GET3 (ATPase GET3) in Saccharomyces cerevisiae

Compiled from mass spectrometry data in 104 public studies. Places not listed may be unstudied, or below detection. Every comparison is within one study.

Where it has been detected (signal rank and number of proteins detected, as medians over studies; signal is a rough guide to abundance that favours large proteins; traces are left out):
  meiotic cells | no. 370 of 2600 (1 study)
  cultured cells | no. 410 of 2800 (91 studies, middle half 330 to 490)
  colonies | no. 600 of 2500 (1 study)

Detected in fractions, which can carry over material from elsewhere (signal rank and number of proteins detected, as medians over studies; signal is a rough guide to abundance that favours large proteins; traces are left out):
  cultured cells, ER membranes, Rtn1 immunoisolation | no. 110 of 1600 (1 study)
  cultured cells, 6,000 g pellet | no. 220 of 4000 (1 study)
  cultured cells, nucleus | no. 230 of 3300 (1 study)
  cultured cells, 1,000 g pellet | no. 300 of 3900 (1 study)
  cultured cells, 3,000 g pellet | no. 300 of 3900 (1 study)
  cultured cells, mitochondria | no. 320 of 3500 (2 studies, 170 to 470)
  cultured cells, 12,000 g pellet | no. 320 of 3600 (1 study)
  cultured cells, vacuoles | no. 250 of 2000 (2 studies, 180 to 330)
  cultured cells, cytosol | no. 430 of 2600 (1 study)
  cultured cells, soluble fraction | no. 420 of 2200 (4 studies, 250 to 630)
  cultured cells, insoluble fraction | no. 530 of 3000 (2 studies, 490 to 580)
  cultured cells, 24,000 g pellet | no. 610 of 3400 (1 study)
  cultured cells, carbonate-washed membranes | no. 710 of 2900 (1 study)
  cultured cells, crude membranes | no. 860 of 3500 (1 study)
  cultured cells, chromatin | no. 1100 of 4300 (2 studies, 840 to 1300)

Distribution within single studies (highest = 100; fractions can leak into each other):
  fractions of cultured cells: ER membranes, Rtn1 immunoisolation 100, carbonate-washed membranes 11, whole 9, crude membranes 9
  fractions of cultured cells: 6,000 g pellet 100, 3,000 g pellet 93, 1,000 g pellet 85, 12,000 g pellet 49, down to 78,000 g pellet 3

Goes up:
  nitrogen limitation (C/N 50) vs carbon limitation, in Saccharomyces cerevisiae chemostat cultures at dilution rate 0.2 per hour: 1.5× (n=2)
  Zeocin vs untreated, in wild-type cells, in chromatin fraction of alpha-factor G1-arrested Saccharomyces cerevisiae cells: 1.4× (n=3)
  37 °C for 60 min vs 25 °C, Hsf1-depleted Msn2/4-deleted cells, in Saccharomyces cerevisiae cells: 1.9× (n=3)
  8 mM DTT (2 h) vs untreated, in whole-cell homogenate of Saccharomyces cerevisiae (strain SSY122) cells grown in SCD medium: 1.8× (n=3)
  2 ug/ml tunicamycin (3 h) vs untreated, in whole-cell homogenate of Saccharomyces cerevisiae (strain SSY122) cells grown in SCD medium: 1.6× (n=3)
  37 °C vs 23 °C in wild type, in mitochondria isolated from Saccharomyces cerevisiae YPH499 cells: 2× (n=4)

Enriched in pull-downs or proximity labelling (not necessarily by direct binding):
  eGFP-Atg8 pull-down (wild-type Ede1) vs untagged control, in anti-GFP pull-downs from rapamycin-treated Saccharomyces cerevisiae cells: 2.6× (n=4)
  eGFP-Atg8 pull-down (Ede1 AIM mutant) vs untagged control, in anti-GFP pull-downs from rapamycin-treated Saccharomyces cerevisiae cells: 3× (n=4)
  His-Hsc82 pull-down vs untagged strain pull-down, in cobalt-affinity pull-downs from UV-irradiated Saccharomyces cerevisiae W303 cells: 2.1× (n=3)
  ALFA-tagged Lcb1 pull-down vs untagged control pull-down, in anti-ALFA pull-downs from Saccharomyces cerevisiae cells: 2.5× (n=3)
  ALFA-tagged Lcb1 lacking transmembrane helix 1 pull-down vs untagged control pull-down, in anti-ALFA pull-downs from Saccharomyces cerevisiae cells: 2.6× (n=3)